# Mus musculus Vps25 (Vacuolar protein-sorting-associated protein 25) (entries 1 to 153 of 306)

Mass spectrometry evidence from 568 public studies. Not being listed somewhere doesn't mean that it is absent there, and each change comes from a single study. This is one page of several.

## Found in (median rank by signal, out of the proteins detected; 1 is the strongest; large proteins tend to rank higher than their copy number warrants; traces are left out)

* bone marrow inflammatory monocytes  #710 of 6700 (1 study)
* hematopoietic progenitor cells  #840 of 6600 (1 study)
* peripheral nerve  #600 of 2900 (1 study)
* mini-oocytes  #980 of 6000 (1 study)
* intestine  #1200 of 7800 (2 studies, 1000 to 1400)
* glomeruli  #1400 of 9700 (1 study)
* pancreas  #1200 of 7000 (3 studies, 810 to 1400)
* Paneth cells  #1000 of 4600 (1 study)
* Paneth cells (Mus musculus with Salmonella enterica)  #1000 of 4600 (1 study)
* primary neurons  #1500 of 9200 (1 study)
* visceral adipose tissue  #1500 of 8700 (1 study)
* midbrain  #1100 of 5100 (1 study)
* natural killer cells  #1100 of 4600 (2 studies, 660 to 1500)
* pancreatic epithelial cells  #1200 of 5400 (1 study)
* CD4+ T cells  #1400 of 7100 (7 studies, 1100 to 2700)
* calvarial osteoblasts  #1200 of 4800 (1 study)
* marginal zone B cells  #1200 of 4900 (1 study)
* splenic marginal zone B cells  #1200 of 4900 (1 study)
* gonadal adipose tissue  #1400 of 6400 (1 study)
* quadriceps muscle  #960 of 3100 (3 studies, 890 to 1200)
* microglia  #1300 of 6000 (9 studies, middle half 1100 to 1600)
* pancreatic cancer organoids  #1200 of 5100 (1 study)
* bEnd.3 cells  #1300 of 5300 (2 studies, 1200 to 1300)
* subcutaneous adipose tissue  #1700 of 8700 (1 study)
* nucleus accumbens  #1300 of 5400 (1 study)
* paw skin  #1500 of 6900 (2 studies, 1400 to 1600)
* hippocampal neurons  #1600 of 7300 (2 studies, 1400 to 1700)
* hepatoma cells  #1700 of 8600 (1 study)
* adipose tissue  #1500 of 6500 (1 study)
* Hoxb8-derived macrophages  #1300 of 5100 (2 studies, 790 to 1900)
* spinal cord stem cell cultures  #1300 of 4900 (1 study)
* cultured microglia  #1600 of 7000 (1 study)
* peritoneal macrophages  #1600 of 6800 (1 study)
* C2C12 cells  #1600 of 7200 (1 study)
* full-grown oocytes  #1300 of 4200 (1 study)
* gonadal white adipocytes  #1700 of 7600 (1 study)
* stomach  #1700 of 7700 (3 studies, 1300 to 3700)
* large intestine  #1700 of 7300 (1 study)
* kidney tubules  #1500 of 6100 (2 studies, 1400 to 1700)
* epididymal white adipose tissue  #1500 of 5500 (4 studies, 1200 to 1900)
* T cells  #1500 of 6100 (3 studies, 1200 to 2000)
* CD8+ T cells  #1600 of 6600 (13 studies, middle half 1000 to 2100)
* alveolar macrophages  #1300 of 4000 (1 study)
* Neuro-2a cells  #1400 of 5200 (4 studies, 1300 to 2300)
* activated splenocytes  #1400 of 5000 (1 study)
* soleus muscle  #1400 of 4800 (5 studies, 800 to 1900)
* cytotoxic T cells  #1600 of 6600 (5 studies, 1300 to 2000)
* activated B cells  #1800 of 7800 (2 studies, 960 to 2600)
* bone marrow-derived dendritic cells  #1100 of 3200 (1 study)
* thymus  #1800 of 7800 (3 studies, 1400 to 2400)
* γδT17 cells  #1600 of 6100 (1 study)
* kidney glomerulus  #2000 of 8800 (1 study)
* bone marrow  #1900 of 7600 (2 studies, 1100 to 2600)
* small cell lung cancer cells  #1600 of 5700 (1 study)
* jejunum  #1800 of 6700 (2 studies, 940 to 2700)
* pluripotent stem cells  #1800 of 7000 (1 study)
* spermatocytes  #1800 of 7000 (1 study)
* aorta  #1400 of 4000 (4 studies, 780 to 1900)
* ileum  #1400 of 3800 (2 studies, 930 to 1800)
* gastric epithelial cells  #1500 of 4400 (1 study)
* mast cells  #1800 of 6600 (1 study)
* MutuDC cells  #1800 of 6400 (1 study)
* subcutaneous white adipose tissue  #1800 of 6100 (3 studies, 1600 to 2100)
* distal colon  #1700 of 6000 (1 study)
* AML cells  #1700 of 5600 (1 study)
* BV-2 cells  #1800 of 6100 (4 studies, 1300 to 3200)
* inhibitory forebrain neurons  #1400 of 3800 (1 study)
* gastrocnemius muscle  #1400 of 3800 (4 studies, 520 to 2000)
* saliva  #1200 of 2700 (1 study)
* neuroblastoma tumor  #2100 of 8200 (2 studies, 1700 to 2500)
* activated T cells  #1100 of 2300 (1 study)
* lung  #1800 of 5800 (17 studies, middle half 1500 to 2300)
* left ventricle  #1600 of 4900 (4 studies, 1300 to 2600)
* Ba/F3 cells  #1600 of 4900 (3 studies, 1400 to 2100)
* proximal colon  #1800 of 5900 (1 study)
* mammary tumor cells  #1200 of 2800 (2 studies, 1100 to 1400)
* spinal cord macrophages  #2200 of 8400 (1 study)
* bone marrow-derived macrophages  #1800 of 5600 (10 studies, middle half 1400 to 2000)
* thoracic aorta  #2100 of 7900 (1 study)
* pre-B cells  #1300 of 3000 (2 studies, 890 to 1700)
* C2C12 myotubes  #1500 of 3800 (3 studies, 380 to 2200)
* leukemia stem cells  #1900 of 6100 (2 studies, 1600 to 2200)
* splenic red pulp macrophages  #2000 of 6400 (1 study)
* kidney  #1800 of 5500 (20 studies, middle half 1600 to 2400)
* blood progenitor cells  #2300 of 8300 (1 study)
* pericytes  #1800 of 5000 (1 study)
* sciatic nerve  #1800 of 5500 (6 studies, 390 to 2200)
* spleen  #2000 of 6300 (12 studies, middle half 1700 to 2100)
* small intestine  #2100 of 6900 (1 study)
* cerebellum  #2000 of 6300 (6 studies, 1400 to 3700)
* LM3 cells  #1900 of 5800 (1 study)
* CGR8 cells  #2000 of 6000 (1 study)
* bone marrow neutrophils  #1600 of 4000 (3 studies, 1400 to 1600)
* femur  #2000 of 6200 (1 study)
* AML12 cells  #2000 of 5800 (2 studies, 1300 to 2600)
* spleen T cells  #1500 of 3300 (1 study)
* lung neutrophils  #1600 of 4000 (2 studies, 1500 to 1800)
* primary myoblasts  #2000 of 6000 (1 study)
* primary hepatocytes  #1800 of 4900 (2 studies, 1700 to 1900)
* embryonic fibroblasts  #2000 of 5700 (22 studies, middle half 1700 to 2600)
* cortical neurons (Mus musculus with West Nile virus)  #1800 of 4800 (1 study)
* peritoneal exudate cells  #1800 of 4700 (1 study)
* gastruloids  #1900 of 5000 (1 study)
* lung tumor  #1900 of 5000 (2 studies, 1400 to 2300)
* lens  #1500 of 3100 (2 studies, 1300 to 1600)
* tendon  #1600 of 3600 (1 study)
* brown adipose tissue  #1900 of 5000 (8 studies, middle half 1600 to 2300)
* tibialis anterior muscle  #1300 of 2500 (2 studies, 840 to 1800)
* iKras PDAC cells  #1900 of 5100 (1 study)
* retina  #1800 of 4500 (9 studies, middle half 1400 to 2100)
* embryonic cerebral cortex  #2100 of 6200 (2 studies, 2000 to 2300)
* astrocytes  #2200 of 6800 (2 studies)
* forearm bone  #2200 of 6400 (1 study)
* back skin  #1600 of 3600 (1 study)
* cortical neurons  #2000 of 5500 (7 studies, 1500 to 3200)
* reticulocytes  #1200 of 2000 (1 study)
* blood basophils  #1700 of 3700 (1 study)
* heart  #1800 of 4400 (22 studies, middle half 1600 to 2000)
* right ventricle  #2000 of 4900 (3 studies, 1400 to 2800)
* cancer-associated fibroblasts  #2100 of 5500 (1 study)
* embryonic stem cells  #2000 of 5000 (23 studies, middle half 1400 to 2400)
* cortex  #2100 of 5400 (2 studies, 1700 to 2400)
* thalamus  #2600 of 8800 (1 study)
* osteoclasts  #1600 of 3400 (1 study)
* right atrium  #2100 of 5500 (2 studies, 1800 to 2400)
* IMG microglial cells  #2500 of 7700 (2 studies, 2400 to 2500)
* pelvis  #2200 of 6100 (1 study)
* blood myeloid cells  #2200 of 6000 (1 study)
* liver  #2100 of 5200 (69 studies, middle half 1500 to 2400)
* T-cell blasts  #1800 of 4100 (1 study)
* lens fiber cells  #1400 of 2300 (1 study)
* left atrium  #2100 of 5300 (2 studies, 1800 to 2300)
* cardiomyocytes  #2200 of 5800 (2 studies, 2100 to 2300)
* cortical cultures  #1900 of 4200 (1 study)
* skeletal muscle  #1800 of 3600 (13 studies, middle half 1500 to 2000)
* forebrain  #2500 of 7600 (1 study)
* spleen B cells  #2200 of 5900 (2 studies, 1700 to 2700)
* testis  #2500 of 7200 (5 studies, 950 to 4200)
* immortalized bone marrow-derived macrophages  #2300 of 6300 (1 study)
* skin fibroblasts  #2200 of 5400 (1 study)
* submandibular gland  #1800 of 3900 (1 study)
* intestinal epithelial cells  #2500 of 7300 (1 study)
* NIH-3T3 cells  #2100 of 4900 (5 studies, 1300 to 2200)
* blood plasma  #1500 of 2400 (1 study)
* granulosa cells  #1700 of 3200 (1 study)
* lung fibroblasts  #2500 of 7100 (1 study)
* dorsal root ganglion  #2900 of 8800 (2 studies, 2600 to 3200)
* cecum  #2000 of 4200 (1 study)
* brain endothelial cells  #2000 of 4300 (5 studies, 1100 to 2300)
* sublingual gland  #1900 of 3900 (1 study)
* brain  #2300 of 5700 (32 studies, middle half 1900 to 2600)
* MIN6 cells  #2800 of 8300 (1 study)
* hippocampus  #2200 of 5000 (28 studies, middle half 1700 to 2700)